## CFL2 – Cfl2p, Candida albicans

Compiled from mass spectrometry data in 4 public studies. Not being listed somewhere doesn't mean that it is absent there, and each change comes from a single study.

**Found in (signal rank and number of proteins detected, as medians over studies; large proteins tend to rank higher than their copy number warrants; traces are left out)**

* bone marrow-derived macrophages (Mus musculus with Candida albicans): rank 1800 of 9300 (1 study)
* cultured cells: rank 2200 of 3400 (2 studies, 2000 to 2400)

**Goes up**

* Lee medium vs YNB minimal medium, in Candida albicans SC5314 cells: 7.3× (n=4)
* gid5 deletion vs wild type, in Candida albicans cells: 2.1× (n=3)

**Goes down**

* 15 min copper stress vs before copper, wild type, in Candida albicans cells: 1.9× (n=3)
* 60 min copper stress vs before copper, wild type, in Candida albicans cells: 2.5× (n=2)